# A0A1U9X972 – PRRC2A, Homo sapiens

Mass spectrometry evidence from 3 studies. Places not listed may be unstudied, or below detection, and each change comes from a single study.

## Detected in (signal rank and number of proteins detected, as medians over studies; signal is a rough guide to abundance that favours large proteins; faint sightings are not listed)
* coronary artery smooth muscle cells [rank 2500 of 4000 (1 study)]
* gingival fibroblasts (Homo sapiens with Human alphaherpesvirus 1) [rank 3200 of 5200 (1 study)]

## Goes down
* human induced pluripotent stem cells undergoing hepatogenic differentiation; day 20 of HC3X differentiation vs day 0 undifferentiated: 1.6-fold (n=4)